CELE_F45D3.4 Uncharacterized protein, Caenorhabditis elegans

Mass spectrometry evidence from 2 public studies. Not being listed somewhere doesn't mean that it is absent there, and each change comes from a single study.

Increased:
* mobility class C vs mobility class A — single whole aged Caenorhabditis elegans worms — quantified only in Class C (n=10)
* mobility class C vs mobility class B — single whole aged Caenorhabditis elegans worms — quantified only in Class C (n=10)
* day 15 vs day 1 of adulthood, wild type — whole adult C. elegans worms — 4.2× (n=4)